**Pgk2 Phosphoglycerate kinase in Rattus norvegicus [Q5XIV1]**

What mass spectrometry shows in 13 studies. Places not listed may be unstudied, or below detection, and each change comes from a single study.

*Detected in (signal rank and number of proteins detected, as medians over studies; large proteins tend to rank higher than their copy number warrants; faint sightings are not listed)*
* spermatids	#73 of 4200 (1 study)
* spermatocytes	#110 of 4300 (1 study)
* skeletal muscle	#590 of 3400 (1 study)
* heart	#1200 of 5500 (4 studies, 300 to 2200)
* bone marrow mesenchymal stromal cells	#1500 of 7300 (1 study)
* Sertoli cells	#1200 of 4400 (1 study)
* urine	#830 of 1900 (1 study)
* testis	#1400 of 4400 (2 studies, 810 to 2000)
* PC12 cells	#1800 of 3600 (1 study)
* R28 cells	#2200 of 4200 (1 study)
* kidney	#2900 of 6200 (2 studies, 1800 to 4100)
* neurointermediate lobe of pituitary	#3300 of 6800 (1 study)

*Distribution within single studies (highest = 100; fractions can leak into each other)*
* skeletal muscle 100, testis 65, kidney 25

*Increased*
* 3D spheroid culture vs 2D monolayer culture, in primary cells from DMBA-induced mammary tumours of female Wistar rats, expanded in culture: 2.3-fold (n=5)

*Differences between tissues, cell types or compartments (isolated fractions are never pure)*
* lung vs kidney, in Rattus norvegicus: quantified only in kidney (n=4)
* leg muscle vs kidney, in Rattus norvegicus: 4.5-fold higher (n=4)
* testis vs kidney, in Rattus norvegicus: 2.7-fold higher (n=4)